**Felis catus Spectrin alpha, non-erythrocytic 1 (SPTAN1)**

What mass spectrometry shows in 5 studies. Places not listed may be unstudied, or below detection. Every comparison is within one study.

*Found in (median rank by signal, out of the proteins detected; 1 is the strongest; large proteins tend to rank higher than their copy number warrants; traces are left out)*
• renal cortex — no. 3 of 2600 (1 study)
• renal medulla — no. 4 of 2400 (1 study)
• brain — no. 5 of 1300 (1 study)
• heart — no. 57 of 530 (1 study)
• adipose tissue — no. 170 of 350 (1 study)
• connective tissue — no. 390 of 1800 (1 study)
• oocytes — no. 1800 of 3200 (1 study)